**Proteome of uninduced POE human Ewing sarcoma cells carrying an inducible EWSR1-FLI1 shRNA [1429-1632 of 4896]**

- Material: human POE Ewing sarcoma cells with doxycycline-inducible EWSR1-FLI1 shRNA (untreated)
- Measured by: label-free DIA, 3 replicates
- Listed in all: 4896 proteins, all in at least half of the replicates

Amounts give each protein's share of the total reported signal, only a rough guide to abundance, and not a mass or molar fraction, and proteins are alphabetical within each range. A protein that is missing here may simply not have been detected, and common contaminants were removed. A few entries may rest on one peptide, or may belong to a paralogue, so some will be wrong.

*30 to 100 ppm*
gene	accession	protein_name
ABCF3	Q9NUQ8	ATP-binding cassette sub-family F member 3
ABHD10	Q9NUJ1	Palmitoyl-protein thioesterase ABHD10, mitochondrial
ADNP	Q9H2P0	Activity-dependent neuroprotector homeobox protein
AFG3L2	Q9Y4W6	Mitochondrial inner membrane m-AAA protease component AFG3L2
AGK	Q53H12	Acylglycerol kinase, mitochondrial
AKAP13	Q12802	A-kinase anchor protein 13
ALDH3A2	P51648	Aldehyde dehydrogenase family 3 member A2
ANAPC7	Q9UJX3	Anaphase-promoting complex subunit 7
ANK2	Q01484	Ankyrin-2
AP1G1	O43747	AP-1 complex subunit gamma-1
AP1M1	Q9BXS5	AP-1 complex subunit mu-1
ARFGAP1	Q8N6T3	ADP-ribosylation factor GTPase-activating protein 1
ARID1A	O14497	AT-rich interactive domain-containing protein 1A
ARMCX3	Q9UH62	Armadillo repeat-containing X-linked protein 3
ARPC5	O15511	Actin-related protein 2/3 complex subunit 5
ARPC5L	Q9BPX5	Actin-related protein 2/3 complex subunit 5-like protein
AS3MT	Q9HBK9	Arsenite methyltransferase
ASH2L	Q9UBL3	Set1/Ash2 histone methyltransferase complex subunit ASH2
ASNS	P08243	Asparagine synthetase [glutamine-hydrolyzing]
ATP1B3	P54709	Sodium/potassium-transporting ATPase subunit beta-3
ATP5MF	P56134	ATP synthase F(0) complex subunit f, mitochondrial
ATP5MK	Q96IX5	ATP synthase F(0) complex subunit k, mitochondrial
BARD1	Q99728	BRCA1-associated RING domain protein 1
BDH2	Q9BUT1	Dehydrogenase/reductase SDR family member 6
BIRC6	Q9NR09	Dual E2 ubiquitin-conjugating enzyme/E3 ubiquitin-protein ligase BIRC6
BRIX1	Q8TDN6	Ribosome biogenesis protein BRX1 homolog
C3	P01024	Complement C3
CAPNS1	P04632	Calpain small subunit 1
CBX1	P83916	Chromobox protein homolog 1
CEP170	Q5SW79	Centrosomal protein of 170 kDa
CHMP4B	Q9H444	Charged multivesicular body protein 4b
CLINT1	Q14677	Clathrin interactor 1
CLPTM1	O96005	Putative lipid scramblase CLPTM1
COASY	Q13057	Bifunctional coenzyme A synthase
COL6A1	P12109	Collagen alpha-1(VI) chain
COPS5	Q92905	COP9 signalosome complex subunit 5
CPNE1	Q99829	Copine-1
CPSF2	Q9P2I0	Cleavage and polyadenylation specificity factor subunit 2
CPT2	P23786	Carnitine O-palmitoyltransferase 2, mitochondrial
CRK	P46108	Adapter molecule crk
CUL2	Q13617	Cullin-2
DCTPP1	Q9H773	dCTP pyrophosphatase 1
DDX19A	Q9NUU7	ATP-dependent RNA helicase DDX19A
DDX54	Q8TDD1	ATP-dependent RNA helicase DDX54
DEK	P35659	Protein DEK
DHX37	Q8IY37	Probable ATP-dependent RNA helicase DHX37
DHX8	Q14562	ATP-dependent RNA helicase DHX8
DIP2B	Q9P265	Disco-interacting protein 2 homolog B
DNAAF5	Q86Y56	Dynein axonemal assembly factor 5
DNAJC11	Q9NVH1	DnaJ homolog subfamily C member 11
DNAJC13	O75165	DnaJ homolog subfamily C member 13
DNAJC2	Q99543	DnaJ homolog subfamily C member 2
DOCK10	Q96BY6	Dedicator of cytokinesis protein 10
DSP	P15924	Desmoplakin
DTD1	Q8TEA8	D-aminoacyl-tRNA deacylase 1
DTYMK	P23919	Thymidylate kinase
DUT	P33316	Deoxyuridine 5'-triphosphate nucleotidohydrolase, mitochondrial
DYNC1LI2	O43237	Cytoplasmic dynein 1 light intermediate chain 2
EBNA1BP2	Q99848	Probable rRNA-processing protein EBP2
EDC3	Q96F86	Enhancer of mRNA-decapping protein 3
EDC4	Q6P2E9	Enhancer of mRNA-decapping protein 4
EEF1E1	O43324	Eukaryotic translation elongation factor 1 epsilon-1
EHD1	Q9H4M9	EH domain-containing protein 1
EIF2AK2	P19525	Interferon-induced, double-stranded RNA-activated protein kinase
EIF2B3	Q9NR50	Translation initiation factor eIF2B subunit gamma
EIF2B4	Q9UI10	Translation initiation factor eIF2B subunit delta
EIF3K	Q9UBQ5	Eukaryotic translation initiation factor 3 subunit K
EMILIN1	Q9Y6C2	EMILIN-1
EMSY	Q7Z589	BRCA2-interacting transcriptional repressor EMSY
ENPEP	Q07075	Glutamyl aminopeptidase
FAM98B	Q52LJ0	Protein FAM98B
FANCI	Q9NVI1	Fanconi anemia group I protein
FECH	P22830	Ferrochelatase, mitochondrial
FKBP1A	P62942	Peptidyl-prolyl cis-trans isomerase FKBP1A
FLOT2	Q14254	Flotillin-2
GATD3	P0DPI2	Glutamine amidotransferase-like class 1 domain-containing protein 3, mitochondrial
GIGYF2	Q6Y7W6	GRB10-interacting GYF protein 2
GLS	O94925	Glutaminase kidney isoform, mitochondrial
GLUD1	P00367	Glutamate dehydrogenase 1, mitochondrial
GSS	P48637	Glutathione synthetase
H1-10	Q92522	Histone H1.10
HAT1	O14929	Histone acetyltransferase type B catalytic subunit
HBS1L	Q9Y450	HBS1-like protein
HCCS	P53701	Holocytochrome c-type synthase
HEATR1	Q9H583	HEAT repeat-containing protein 1
HGS	O14964	Hepatocyte growth factor-regulated tyrosine kinase substrate
HSPA14	Q0VDF9	Heat shock 70 kDa protein 14
IDI1	Q13907	Isopentenyl-diphosphate Delta-isomerase 1
IK	Q13123	Protein Red
IKBIP	Q70UQ0	Inhibitor of nuclear factor kappa-B kinase-interacting protein
ILK	Q13418	Scaffold protein ILK
IVD	P26440	Isovaleryl-CoA dehydrogenase, mitochondrial
KCTD7	Q96MP8	BTB/POZ domain-containing protein KCTD7
LAMA1	P25391	Laminin subunit alpha-1
LAS1L	Q9Y4W2	Ribosomal biogenesis protein LAS1L
LUC7L	Q9NQ29	Putative RNA-binding protein Luc7-like 1
MAP4K4	O95819	Mitogen-activated protein kinase kinase kinase kinase 4
MAVS	Q7Z434	Mitochondrial antiviral-signaling protein
MEPCE	Q7L2J0	7SK snRNA methylphosphate capping enzyme
METAP1	P53582	Methionine aminopeptidase 1
MICALL1	Q8N3F8	MICAL-like protein 1
MRPL11	Q9Y3B7	Large ribosomal subunit protein uL11m
MRPL38	Q96DV4	Large ribosomal subunit protein mL38
MRPL4	Q9BYD3	Large ribosomal subunit protein uL4m
MTOR	P42345	Serine/threonine-protein kinase mTOR
MYO1B	O43795	Unconventional myosin-Ib
MYO1D	O94832	Unconventional myosin-Id
MZT1	Q08AG7	Mitotic-spindle organizing protein 1
NAMPT	P43490	Nicotinamide phosphoribosyltransferase
NCAPH	Q15003	Condensin complex subunit 2
NELFE	P18615	Negative elongation factor E
NGFR	P08138	Tumor necrosis factor receptor superfamily member 16
NIFK	Q9BYG3	MKI67 FHA domain-interacting nucleolar phosphoprotein
NOSIP	Q9Y314	Nitric oxide synthase-interacting protein
NSDHL	Q15738	Sterol-4-alpha-carboxylate 3-dehydrogenase, decarboxylating
NUDT12	Q9BQG2	NAD-capped RNA hydrolase NUDT12
NUSAP1	Q9BXS6	Nucleolar and spindle-associated protein 1
OAS2	P29728	2'-5'-oligoadenylate synthase 2
OGT	O15294	UDP-N-acetylglucosamine--peptide N-acetylglucosaminyltransferase 110 kDa subunit
ORC3	Q9UBD5	Origin recognition complex subunit 3
OSBPL8	Q9BZF1	Oxysterol-binding protein-related protein 8
PABPN1	Q86U42	Polyadenylate-binding protein 2
PCBP3	P57721	Poly(rC)-binding protein 3
PDCD6IP	Q8WUM4	Programmed cell death 6-interacting protein
PIGT	Q969N2	GPI-anchor transamidase component PIGT
PIN1	Q13526	Peptidyl-prolyl cis-trans isomerase NIMA-interacting 1
PIN4	Q9Y237	Peptidyl-prolyl cis-trans isomerase NIMA-interacting 4
PLBD2	Q8NHP8	Putative phospholipase B-like 2
PLPBP	O94903	Pyridoxal phosphate homeostasis protein
PLRG1	O43660	Pleiotropic regulator 1
PMPCB	O75439	Mitochondrial-processing peptidase subunit beta
POLD1	P28340	DNA polymerase delta catalytic subunit
POLDIP3	Q9BY77	Polymerase delta-interacting protein 3
PPP1R7	Q15435	Protein phosphatase 1 regulatory subunit 7
PPP6C	O00743	Serine/threonine-protein phosphatase 6 catalytic subunit
PPWD1	Q96BP3	Peptidylprolyl isomerase domain and WD repeat-containing protein 1
PRPF31	Q8WWY3	U4/U6 small nuclear ribonucleoprotein Prp31
PTBP2	Q9UKA9	Polypyrimidine tract-binding protein 2
PTPN13	Q12923	Tyrosine-protein phosphatase non-receptor type 13
PUS1	Q9Y606	Pseudouridylate synthase 1 homolog
PYM1	Q9BRP8	Partner of Y14 and mago
RAC1	P63000	Ras-related C3 botulinum toxin substrate 1
RALGAPB	Q86X10	Ral GTPase-activating protein subunit beta
RDH11	Q8TC12	Retinol dehydrogenase 11
RELA	Q04206	Transcription factor p65
RFC2	P35250	Replication factor C subunit 2
RIF1	Q5UIP0	Telomere-associated protein RIF1
RPA2	P15927	Replication protein A 32 kDa subunit
RPF2	Q9H7B2	Ribosome production factor 2 homolog
RRP1B	Q14684	Ribosomal RNA processing protein 1 homolog B
RTF1	Q92541	RNA polymerase-associated protein RTF1 homolog
RTN3	O95197	Reticulon-3
SCARB2	Q14108	Lysosome membrane protein 2
SEC61A1	P61619	Protein transport protein Sec61 subunit alpha isoform 1
SEPTIN6	Q14141	Septin-6
SETD2	Q9BYW2	Histone-lysine N-methyltransferase SETD2
SETX	Q7Z333	Probable helicase senataxin
SF3A2	Q15428	Splicing factor 3A subunit 2
SF3B4	Q15427	Splicing factor 3B subunit 4
SKIC3	Q6PGP7	Superkiller complex protein 3
SKIC8	Q9GZS3	Superkiller complex protein 8
SLC25A11	Q02978	Mitochondrial 2-oxoglutarate/malate carrier protein
SLC25A6	P12236	ADP/ATP translocase 3
SLC6A9	P48067	Sodium- and chloride-dependent glycine transporter 1
SMARCC1	Q92922	SWI/SNF complex subunit SMARCC1
SMCHD1	A6NHR9	Structural maintenance of chromosomes flexible hinge domain-containing protein 1
SMPD1	P17405	Sphingomyelin phosphodiesterase
SPATS2	Q86XZ4	Spermatogenesis-associated serine-rich protein 2
SPCS2	Q15005	Signal peptidase complex subunit 2
SRRM1	Q8IYB3	Serine/arginine repetitive matrix protein 1
SRSF11	Q05519	Serine/arginine-rich splicing factor 11
ST13	P50502	Hsc70-interacting protein
STAU2	Q9NUL3	Double-stranded RNA-binding protein Staufen homolog 2
STRBP	Q96SI9	Spermatid perinuclear RNA-binding protein
SUCLA2	Q9P2R7	Succinate--CoA ligase [ADP-forming] subunit beta, mitochondrial
TBCA	O75347	Tubulin-specific chaperone A
TBCB	Q99426	Tubulin-folding cofactor B
TEX10	Q9NXF1	Testis-expressed protein 10
THUMPD1	Q9NXG2	THUMP domain-containing protein 1
TMEM119	Q4V9L6	Transmembrane protein 119
TMEM43	Q9BTV4	Transmembrane protein 43
TMEM87A	Q8NBN3	Transmembrane protein 87A
TMX3	Q96JJ7	Protein disulfide-isomerase TMX3
TPD52L2	O43399	Tumor protein D54
TRIP13	Q15645	Pachytene checkpoint protein 2 homolog
TSPO	P30536	Translocator protein
TUBB4A	P04350	Tubulin beta-4A chain
UBE2O	Q9C0C9	(E3-independent) E2 ubiquitin-conjugating enzyme
UBE2V1	Q13404	Ubiquitin-conjugating enzyme E2 variant 1
UBE4B	O95155	Ubiquitin conjugation factor E4 B
UFM1	P61960	Ubiquitin-fold modifier 1
USP15	Q9Y4E8	Ubiquitin carboxyl-terminal hydrolase 15
USP47	Q96K76	Ubiquitin carboxyl-terminal hydrolase 47
VASP	P50552	Vasodilator-stimulated phosphoprotein
VAV2	P52735	Guanine nucleotide exchange factor VAV2
VIRMA	Q69YN4	Protein virilizer homolog
WASHC4	Q2M389	WASH complex subunit 4
WDR18	Q9BV38	WD repeat-containing protein 18
WDR43	Q15061	WD repeat-containing protein 43
XAB2	Q9HCS7	Pre-mRNA-splicing factor SYF1
YARS2	Q9Y2Z4	Tyrosine--tRNA ligase, mitochondrial
YKT6	O15498	Synaptobrevin homolog YKT6
ZFR	Q96KR1	Zinc finger RNA-binding protein
ZPR1	O75312	Zinc finger protein ZPR1